# Rattus norvegicus Dhrs7l1, Dehydrogenase/reductase (SDR family) member 7

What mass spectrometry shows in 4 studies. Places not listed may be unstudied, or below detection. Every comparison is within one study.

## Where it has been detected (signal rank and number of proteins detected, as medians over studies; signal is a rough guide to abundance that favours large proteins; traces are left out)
  kidney  #580 of 5100 (3 studies, 420 to 1400)

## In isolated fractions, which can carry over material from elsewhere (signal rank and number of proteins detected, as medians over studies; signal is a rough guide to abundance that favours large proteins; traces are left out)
  liver, microsomes  #290 of 5400 (1 study)

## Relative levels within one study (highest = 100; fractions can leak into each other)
  kidney 100

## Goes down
  morphine (10 mg/kg daily, 10 days) vs saline control — liver microsomal fraction of adult male Wistar rats — 5.6x (n=3)

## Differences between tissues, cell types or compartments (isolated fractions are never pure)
  brain vs liver — Rattus norvegicus — quantified only in liver (n=3)
  lung vs kidney — Rattus norvegicus — quantified only in kidney (n=4)
  testis vs kidney — Rattus norvegicus — quantified only in kidney (n=4)
  testis vs liver — Rattus norvegicus — quantified only in liver (n=3)